# AAO4, Aldehyde oxidase 4, Arabidopsis thaliana

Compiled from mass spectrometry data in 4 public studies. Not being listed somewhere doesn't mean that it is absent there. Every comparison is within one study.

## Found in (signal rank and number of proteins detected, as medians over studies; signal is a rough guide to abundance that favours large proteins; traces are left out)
- seed: rank 1500 of 7800 (1 study)
- dry seed: rank 1500 of 2800 (1 study)

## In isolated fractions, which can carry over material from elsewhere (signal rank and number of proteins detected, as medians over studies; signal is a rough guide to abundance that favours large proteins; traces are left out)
- seed, monosomes: rank 780 of 6300 (1 study)
- seed, polysomes: rank 730 of 5300 (1 study)

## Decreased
- imbibed (48 h) vs after-ripened seeds, monosomal fraction — seeds of Arabidopsis thaliana accession Cvi-0 — 3.2× (n=3)
- Cvi-0 vs Col-0, imbibed seeds, monosomal fraction — seeds of Arabidopsis thaliana accession Cvi-0 vs seeds of Arabidopsis thaliana accession Col-0 — 2× (n=3)
- 48 h white light vs 0 h (etiolated) — whole seedlings of Arabidopsis thaliana Col-0 grown 3 days in the dark — 1.6× (n=3)
- 72 h white light vs 0 h (etiolated) — whole seedlings of Arabidopsis thaliana Col-0 grown 3 days in the dark — 2.3× (n=3)
- 96 h white light vs 0 h (etiolated) — whole seedlings of Arabidopsis thaliana Col-0 grown 3 days in the dark — 2.9× (n=3)